ZMO0951 – coproporphyrinogen oxidase, Zymomonas mobilis

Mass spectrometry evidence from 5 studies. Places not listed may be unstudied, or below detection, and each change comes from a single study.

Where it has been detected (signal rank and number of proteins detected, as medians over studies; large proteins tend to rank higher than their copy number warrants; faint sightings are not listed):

- cultured cells: rank 920 of 1500 (5 studies, 820 to 1100)

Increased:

- cellobiose-adapted growth vs glucose growth — cell pellets of Zymomonas mobilis ZM4 expressing Caulobacter crescentus glycosyl hydrolase GH3 — 1.5× (n=3)
- cellobiose-adapted growth vs glucose growth — extracellular fraction (culture supernatant) of Zymomonas mobilis ZM4 expressing Caulobacter crescentus glycosyl hydrolase GH3 — 2.1× (n=3)
- sucrose-adapted growth vs glucose growth — extracellular fraction (culture supernatant) of Zymomonas mobilis ZM4 expressing Caulobacter crescentus glycosyl hydrolase GH3 — 1.7× (n=3)